ciapin1 – Anamorsin, Danio rerio

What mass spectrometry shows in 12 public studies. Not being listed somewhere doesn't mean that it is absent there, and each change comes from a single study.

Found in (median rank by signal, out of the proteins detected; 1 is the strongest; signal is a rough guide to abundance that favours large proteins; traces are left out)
• PAC2 cells  #740 of 6400 (1 study)
• retina  #500 of 1300 (1 study)
• brain  #530 of 800 (1 study)
• embryo  #1400 of 5700 (2 studies, 610 to 2200)
• larva  #1700 of 6000 (1 study)
• ventricle  #1800 of 5000 (1 study)
• atrium  #2000 of 5300 (1 study)
• larval trunk  #2300 of 5700 (1 study)
• endothelial cells  #1400 of 2000 (1 study)
• liver  #2300 of 5200 (1 study)
• eye  #1800 of 2700 (1 study)
• sperm  #2900 of 4700 (1 study)

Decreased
• day 28 (late stationary phase) vs day 4 (early exponential phase) [zebrafish PAC2 embryonic cell line cultured cells]: 1.6-fold (n=3)

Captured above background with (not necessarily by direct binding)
• AHA-labeled (4 mM, 48 h) vs unlabeled control [BONCAT (DBCO-agarose click) pull-downs from whole zebrafish larvae]: 3.6-fold (n=3)